Title: Homo sapiens HNRNPUL1 (Heterogeneous nuclear ribonucleoprotein U-like protein 1) (entries 1 to 260 of 1040)

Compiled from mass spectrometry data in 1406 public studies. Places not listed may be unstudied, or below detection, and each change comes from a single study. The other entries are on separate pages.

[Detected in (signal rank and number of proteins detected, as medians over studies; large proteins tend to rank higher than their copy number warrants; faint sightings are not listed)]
• iPSC-derived neural stem cells: no. 14 of 1500 (1 study)
• iPSC-derived neural stem cells (Homo sapiens with Dengue virus): no. 15 of 1500 (1 study)
• iPSC-derived neural stem cells (Homo sapiens with Zika virus): no. 17 of 1500 (1 study)
• perirhinal cortex: no. 110 of 4900 (1 study)
• acute myeloid leukemia cells: no. 160 of 4300 (1 study)
• peripheral blood leukocytes: no. 180 of 4100 (1 study)
• KMS-34 cells: no. 210 of 4700 (1 study)
• RC-K8 cells: no. 280 of 7800 (1 study)
• A549 cells (Homo sapiens with Human adenovirus C serotype 5): no. 240 of 5600 (1 study)
• giant cell tumor of bone cells: no. 270 of 7000 (1 study)
• peripheral blood AML blasts: no. 240 of 5500 (1 study)
• H1688 cells: no. 150 of 2200 (1 study)
• D283 Med cells: no. 330 of 9600 (1 study)
• cervical squamous cell carcinoma cells: no. 270 of 6300 (1 study)
• LS180 cells: no. 360 of 11000 (1 study)
• CD4+CCR6+ T cells: no. 250 of 5000 (1 study)
• NCM460 cells: no. 130 of 1300 (1 study)
• COR-L24 cells: no. 330 of 8500 (1 study)
• A549 cells (Homo sapiens with Simian adenovirus Y25 with Severe acute respiratory syndrome coronavirus 2): no. 300 of 6400 (1 study)
• WaGa cells (Homo sapiens with Merkel cell polyomavirus): no. 240 of 4200 (1 study)
• peripheral blood leukemia cells: no. 290 of 5600 (3 studies, 230 to 320)
• embryoid bodies: no. 330 of 7200 (1 study)
• fibroblasts (Homo sapiens with Human betaherpesvirus 5): no. 330 of 6900 (1 study)
• NCI-H929 cells: no. 370 of 8500 (1 study)
• SaOS-2 cells: no. 340 of 7000 (1 study)
• iPSC-derived neuronal cells: no. 360 of 7600 (1 study)
• choroid plexus organoids: no. 330 of 6300 (1 study)
• memory T cells: no. 310 of 5500 (1 study)
• OPM-2 cells: no. 380 of 8100 (1 study)
• LP-1 cells: no. 380 of 8100 (1 study)
• renal proximal tubular epithelial cells: no. 380 of 7500 (1 study)
• PEO1 cells: no. 340 of 6300 (1 study)
• medulloblastoma: no. 380 of 7700 (2 studies, 330 to 430)
• HBLAK cells: no. 220 of 2400 (1 study)
• JJN-3 cells: no. 410 of 8400 (1 study)
• KBM-7 cells: no. 390 of 7500 (1 study)
• TIG-3 cells: no. 370 of 6700 (1 study)
• iPSC-derived neural cells: no. 420 of 8300 (1 study)
• A549 cells (Homo sapiens with Influenza A virus): no. 380 of 7100 (4 studies, 250 to 600)
• PeTa cells: no. 280 of 3700 (1 study)
• HT-29 cells: no. 400 of 7100 (6 studies, 310 to 1200)
• naive T cells: no. 350 of 5400 (1 study)
• RH36 cells: no. 310 of 4300 (1 study)
• SW480 and SW620 cells: no. 290 of 3700 (1 study)
• renal proximal tubular epithelial cells (Homo sapiens with BK polyomavirus): no. 420 of 7500 (1 study)
• pancreatic neuroendocrine neoplasm: no. 410 of 7000 (1 study)
• A549-hACE2 cells: no. 400 of 6700 (1 study)
• ERα-CALUX cells: no. 340 of 4700 (1 study)
• A549-hACE2 cells (Homo sapiens with Severe acute respiratory syndrome coronavirus 2): no. 400 of 6700 (1 study)
• thymus: no. 270 of 3100 (1 study)
• U1 cells (Homo sapiens with Human immunodeficiency virus 1): no. 390 of 6400 (1 study)
• NCI-H1568 cells: no. 420 of 7200 (1 study)
• medulloblastoma tumor: no. 450 of 8300 (1 study)
• SU.86.86 cells: no. 440 of 7900 (1 study)
• embryonic stem cells: no. 420 of 7100 (6 studies, 220 to 1400)
• iPSC-derived retinal pigment epithelium: no. 440 of 7600 (1 study)
• osteosarcoma cells: no. 420 of 7100 (1 study)
• luminal progenitor cells: no. 390 of 5800 (1 study)
• VM-Cub-1 cells: no. 250 of 2400 (1 study)
• C-28/I2 cells: no. 320 of 3800 (1 study)
• 1BR3-hTERT cells: no. 440 of 7400 (1 study)
• urothelial cells: no. 460 of 7500 (1 study)
• CD34+ hematopoietic stem/progenitor cells: no. 440 of 7000 (1 study)
• urothelial cells (Homo sapiens with BK polyomavirus): no. 460 of 7500 (1 study)
• TEX cells: no. 440 of 6800 (1 study)
• A549 cells: no. 420 of 6200 (32 studies, middle half 340 to 570)
• MD55A3 cells: no. 480 of 7700 (1 study)
• bone marrow plasma cells: no. 380 of 4900 (2 studies, 250 to 510)
• Burkitt lymphoma tumor: no. 380 of 4900 (1 study)
• TT cells: no. 490 of 8100 (1 study)
• Hs 578T cells: no. 410 of 5600 (2 studies, 340 to 480)
• chronic lymphocytic leukemia cells: no. 340 of 3800 (3 studies, 230 to 660)
• KG-1a cells: no. 430 of 6000 (1 study)
• gastric cancer cell lines: no. 480 of 7500 (1 study)
• urothelial tumor cells: no. 340 of 3700 (1 study)
• LS174T cells: no. 390 of 4700 (2 studies, 340 to 430)
• circulating osteoprogenitor cells: no. 300 of 2900 (1 study)
• A549 cells (Homo sapiens with Influenza B virus): no. 410 of 5300 (1 study)
• 1321N1 cells: no. 590 of 11000 (1 study)
• EOL-1 cells: no. 430 of 5900 (1 study)
• fibroblasts (Homo sapiens with Murine respirovirus): no. 480 of 7300 (1 study)
• proximal tubular epithelial cells: no. 450 of 6400 (1 study)
• glioma stem cells: no. 480 of 7000 (3 studies, 420 to 760)
• KURAMOCHI cells: no. 410 of 5100 (1 study)
• MCF7 and T47D cells: no. 490 of 7400 (1 study)
• CD4+ T cells: no. 410 of 5200 (4 studies, 400 to 680)
• HUVEC-CS cells: no. 450 of 5900 (1 study)
• ML-2 cells: no. 450 of 5800 (1 study)
• ALL-SIL cells: no. 340 of 3300 (1 study)
• SNU-C5 cells (Homo sapiens with Escherichia coli): no. 570 of 9100 (1 study)
• SK-MEL-28 cells: no. 500 of 7000 (2 studies, 470 to 520)
• MDA-MB-468 cells: no. 440 of 5600 (5 studies, 220 to 740)
• RS4;11 cells: no. 460 of 5800 (1 study)
• AC16 cells (Homo sapiens with Severe acute respiratory syndrome coronavirus 2): no. 400 of 4400 (1 study)
• MDA-MB-435 cells: no. 270 of 2000 (1 study)
• SET-2 cells: no. 460 of 5900 (1 study)
• SK-N-SH cells (Homo sapiens with Severe acute respiratory syndrome coronavirus 2): no. 410 of 4600 (1 study)
• LM2 cells: no. 520 of 7400 (1 study)
• Flp-In T-REx 293 cells: no. 560 of 8300 (1 study)
• KM12L4a cells: no. 460 of 5600 (1 study)
• regulatory T cells: no. 340 of 3100 (1 study)
• P12-ICHIKAWA cells: no. 360 of 3300 (1 study)
• spleen: no. 350 of 3200 (1 study)
• Hep3B2.1-7 cells: no. 510 of 6600 (1 study)
• Flp-In 293 cells: no. 550 of 7700 (1 study)
• A549 cells (Homo sapiens with Severe acute respiratory syndrome coronavirus 2): no. 400 of 4100 (4 studies, 270 to 530)
• conventional CD4+ T cells: no. 350 of 3000 (1 study)
• NALM-6 cells: no. 580 of 8100 (1 study)
• urothelial tumoroids: no. 400 of 3800 (1 study)
• induced hepatocytes: no. 490 of 5900 (1 study)
• umbilical cord blood: no. 300 of 2200 (1 study)
• peripheral blood mononuclear cells: no. 500 of 5900 (5 studies, 380 to 1400)
• PSN1 cells: no. 610 of 8900 (1 study)
• SNU-C5 cells: no. 590 of 8000 (1 study)
• T-REx-293 cells: no. 560 of 7100 (2 studies, 440 to 670)
• MEL202 R625G-DEG cells: no. 590 of 7900 (1 study)
• 1411H cells: no. 300 of 2100 (1 study)
• Calu-3 cells (Homo sapiens with Severe acute respiratory syndrome coronavirus 2): no. 570 of 7400 (4 studies, 360 to 800)
• NBL-S cells: no. 410 of 3900 (1 study)
• HFFF-TERT fibroblasts (Homo sapiens with Human betaherpesvirus 5): no. 550 of 7000 (2 studies, 370 to 740)
• PNT1A cells: no. 480 of 5300 (1 study)
• Calu-3 cells: no. 570 of 7400 (2 studies, 350 to 790)
• neural stem cells: no. 610 of 8400 (2 studies, 360 to 860)
• CD34+ bone marrow cells: no. 430 of 4100 (1 study)
• CD3+ T cells: no. 370 of 3100 (1 study)
• HSMM-C3 cells: no. 430 of 4100 (1 study)
• Panc 10.05 cells: no. 500 of 5500 (1 study)
• cultured cancer cells: no. 620 of 8300 (1 study)
• UPMD2 cells: no. 380 of 3200 (1 study)
• OVCAR-3 cells: no. 590 of 7300 (3 studies, 560 to 1300)
• SEM cells: no. 620 of 8100 (1 study)
• LOUCY cells: no. 420 of 3600 (1 study)
• telencephalic organoids: no. 530 of 5900 (1 study)
• SW1710 cells: no. 350 of 2500 (1 study)
• HEK293A cells: no. 460 of 4400 (1 study)
• induced regulatory T cells: no. 410 of 3500 (1 study)
• THP-1 cells (Homo sapiens with Semliki Forest virus): no. 490 of 4900 (1 study)
• oral squamous cell carcinoma: no. 470 of 4600 (1 study)
• MKL-1 cells (Homo sapiens with Merkel cell polyomavirus): no. 440 of 3900 (1 study)
• kidney tubular epithelial cells: no. 670 of 9200 (1 study)
• B cells: no. 380 of 2900 (3 studies, 300 to 680)
• LS1034 cells: no. 620 of 7900 (1 study)
• MM.1S cells: no. 530 of 5600 (8 studies, middle half 370 to 750)
• WM239A cells: no. 600 of 7200 (1 study)
• JeKo-1 cells: no. 530 of 5500 (1 study)
• T-ALL cells: no. 490 of 4800 (2 studies, 420 to 570)
• HEL92.1.7 cells: no. 550 of 5800 (1 study)
• Merkel cell carcinoma xenograft tumor (Homo sapiens with Mus musculus): no. 740 of 11000 (1 study)
• ABC-1 cells: no. 420 of 3300 (1 study)
• Ishikawa cells: no. 530 of 5400 (2 studies, 340 to 720)
• iPSC-derived endothelial cells: no. 600 of 6700 (1 study)
• HPB-ALL cells: no. 410 of 3200 (1 study)
• pancreatic duct-like organoids: no. 520 of 5200 (2 studies, 500 to 540)
• OMM2.3 cells: no. 420 of 3300 (1 study)
• H292 cells: no. 300 of 1700 (1 study)
• MOLT-4 cells: no. 560 of 5600 (2 studies, 210 to 900)
• patient-derived glioblastoma cells: no. 480 of 4100 (1 study)
• AGS cells: no. 540 of 5300 (3 studies, 530 to 900)
• fibroblasts: no. 570 of 5700 (6 studies, 460 to 1600)
• Ewing sarcoma xenograft tumors (Homo sapiens with Mus musculus): no. 560 of 5600 (1 study)
• BT-549 cells: no. 580 of 5900 (4 studies, 310 to 1300)
• HCCLM3 cells: no. 570 of 5800 (1 study)
• A673 cells: no. 580 of 5900 (2 studies, 420 to 740)
• low-grade serous ovarian carcinoma cell lines: no. 560 of 5500 (1 study)
• EA.hy926 cells: no. 670 of 7900 (2 studies, 560 to 780)
• HMy2.C1R cells: no. 660 of 7700 (1 study)
• ventricular zone: no. 380 of 2600 (1 study)
• HSB-2 cells: no. 440 of 3300 (1 study)
• MRC-5 cells (Homo sapiens with Simian adenovirus Y25 with Severe acute respiratory syndrome coronavirus 2): no. 580 of 5900 (1 study)
• DKFZ-BT66 cells: no. 580 of 5700 (1 study)
• cerebral organoids: no. 560 of 5400 (9 studies, middle half 550 to 800)
• QBI-293 cells: no. 640 of 7000 (1 study)
• A375 cells: no. 580 of 5800 (15 studies, middle half 550 to 810)
• double-positive cells: no. 580 of 5800 (1 study)
• MFM223 and MDA-MB-231 cells: no. 640 of 6900 (1 study)
• neurons: no. 580 of 5800 (1 study)
• iPSC-derived astrocytes (Homo sapiens with JC polyomavirus): no. 670 of 7600 (1 study)
• A549-ACE2 cells (Homo sapiens with Severe acute respiratory syndrome coronavirus 2): no. 580 of 5700 (3 studies, 190 to 860)
• cortical plate: no. 390 of 2600 (1 study)
• UT-7 cells: no. 590 of 5900 (1 study)
• tumor pericytes: no. 580 of 5600 (1 study)
• iPSC-derived cardiac cells: no. 640 of 6800 (1 study)
• SW48 cells: no. 450 of 3400 (1 study)
• induced pluripotent stem cells: no. 650 of 7000 (20 studies, middle half 510 to 730)
• SCC13 cells: no. 510 of 4400 (1 study)
• JHOC-5 cells: no. 650 of 6900 (2 studies, 570 to 720)
• DKFZ-BT40 cells: no. 590 of 5600 (1 study)
• MOLM-13 cells: no. 540 of 4800 (4 studies, 270 to 870)
• CCRF-CEM cells: no. 470 of 3600 (1 study)
• N/TERT-1 keratinocytes: no. 650 of 6900 (1 study)
• KG-1 cells: no. 610 of 6000 (1 study)
• HAP1 cells: no. 660 of 7000 (12 studies, middle half 580 to 860)
• HFFF-TERT fibroblasts: no. 650 of 6900 (2 studies, 610 to 690)
• stem cell-derived cerebral organoids: no. 590 of 5600 (1 study)
• KYSE-270 cells: no. 720 of 8300 (1 study)
• retinal pigment epithelium: no. 670 of 7100 (1 study)
• BJ-5ta cells: no. 640 of 6400 (1 study)
• MV4-11 cells: no. 630 of 6300 (6 studies, 360 to 810)
• ME-1 cells: no. 600 of 5800 (1 study)
• ARPE-19 cells: no. 650 of 6600 (2 studies, 370 to 920)
• VCaP cells: no. 630 of 6300 (2 studies, 400 to 870)
• endometrium: no. 500 of 4000 (1 study)
• tumor: no. 640 of 6200 (1 study)
• RD cells: no. 710 of 7700 (2 studies, 330 to 1100)
• PEER cells: no. 470 of 3400 (1 study)
• A549-ACE2 cells (Homo sapiens with Severe acute respiratory syndrome-related coronavirus): no. 610 of 5700 (1 study)
• iPSC-derived midbrain progenitor cells: no. 660 of 6700 (1 study)
• A549-ACE2 cells: no. 620 of 5700 (3 studies, 150 to 800)
• cancer cell lines: no. 680 of 6900 (2 studies, 590 to 770)
• colorectal cancer organoids: no. 650 of 6200 (3 studies, 620 to 1400)
• bladder cancer cell lines: no. 570 of 4900 (1 study)
• internal thoracic artery endothelial cells: no. 450 of 3000 (1 study)
• A-498 cells: no. 600 of 5300 (2 studies, 460 to 750)
• neural stem cell spheroids: no. 420 of 2600 (1 study)
• PL-21 cells: no. 630 of 5700 (1 study)
• mammary xenograft tumor (Homo sapiens with Mus musculus): no. 740 of 8100 (1 study)
• UPMM3 cells: no. 470 of 3200 (1 study)
• Ewing sarcoma cells: no. 710 of 7300 (1 study)
• NB1 cells: no. 760 of 8300 (2 studies, 450 to 1100)
• 92-1 cells: no. 450 of 2900 (1 study)
• HLE-B3 cells: no. 570 of 4600 (1 study)
• SKM-1 cells: no. 640 of 6000 (1 study)
• ovarian tumor: no. 710 of 7300 (3 studies, 520 to 900)
• HFFF-TERT fibroblasts (Homo sapiens with Vaccinia virus): no. 700 of 6900 (2 studies, 650 to 750)
• SUM159PT cells: no. 620 of 5600 (6 studies, 390 to 1300)
• nasal mucosa: no. 530 of 4000 (1 study)
• UM-UC-3 cells: no. 540 of 4100 (2 studies, 380 to 710)
• lentoid bodies: no. 780 of 8700 (1 study)
• NT2-D1 cells: no. 580 of 4800 (1 study)
• pluripotent stem cell-derived neurons: no. 540 of 4100 (1 study)
• AML blasts: no. 650 of 5800 (2 studies, 280 to 1000)
• lymphoma cell lines: no. 820 of 9100 (1 study)
• LM3 cells: no. 620 of 5300 (1 study)
• NCH82 cells: no. 440 of 2600 (1 study)
• mobilized peripheral blood CD34+ cells: no. 780 of 8300 (1 study)
• Huh7 cells (Homo sapiens with Severe acute respiratory syndrome coronavirus 2): no. 660 of 5900 (2 studies, 530 to 790)
• A431/CCKBR cells: no. 510 of 3500 (1 study)
• RKO cells: no. 620 of 5200 (9 studies, middle half 600 to 880)
• IGROV1 cells: no. 620 of 5200 (1 study)
• iPS cells: no. 500 of 3400 (5 studies, 360 to 900)
• EBC-1 cells: no. 610 of 5000 (2 studies, 370 to 860)
• intermediate monocytes: no. 560 of 4100 (1 study)
• SW620 cells: no. 620 of 5000 (6 studies, 360 to 1100)
• activated CD4+ T cells: no. 510 of 3400 (1 study)
• brainstem organoids: no. 480 of 3000 (1 study)
• MOLT-16 cells: no. 510 of 3400 (1 study)
• SK-N-SH cells (Homo sapiens with Japanese encephalitis virus): no. 500 of 3200 (1 study)
• HFFF2 cells: no. 720 of 6700 (1 study)
• neural progenitor cells: no. 560 of 4000 (6 studies, 460 to 1100)
• SKOV3-IP1 cells: no. 700 of 6300 (1 study)
• CaOV3 cells: no. 630 of 5000 (1 study)
• LNCaP-abl cells: no. 380 of 1900 (1 study)
• H4 cells: no. 630 of 5100 (1 study)
• Jurkat cells: no. 680 of 5900 (18 studies, middle half 530 to 880)
• U937 cells: no. 650 of 5400 (6 studies, 370 to 1500)
• THP-1 cells: no. 590 of 4400 (19 studies, middle half 510 to 830)
• U2OS cells: no. 620 of 4800 (20 studies, middle half 490 to 770)
• HBEC3-KT cells: no. 610 of 4600 (1 study)
• cultured breast cell line: no. 740 of 6900 (1 study)
• Huh7 cells (Homo sapiens with SARS coronavirus): no. 720 of 6500 (1 study)